# thiG (Thiazole synthase) in Zymomonas mobilis [Q5NPJ8]

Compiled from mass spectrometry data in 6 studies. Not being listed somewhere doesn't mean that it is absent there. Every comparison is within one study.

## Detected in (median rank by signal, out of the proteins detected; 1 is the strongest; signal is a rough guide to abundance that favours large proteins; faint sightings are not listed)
- cultured cells	rank 250 of 1500 (6 studies, 110 to 280)

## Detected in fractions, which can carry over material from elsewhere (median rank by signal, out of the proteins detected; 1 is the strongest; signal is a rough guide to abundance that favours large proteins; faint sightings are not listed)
- cultured cells, culture medium	rank 280 of 1200 (1 study)

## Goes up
- Zymomonas mobilis ZM4 cultures grown anaerobically | 25% hydrolysate vs minimal medium | 1.8-fold (n=3)
- Zymomonas mobilis ZM4 cultures grown anaerobically | 50% hydrolysate vs minimal medium | 2-fold (n=3)
- Zymomonas mobilis ZM4 cultures grown anaerobically | 100% hydrolysate vs minimal medium | 2.1-fold (n=3)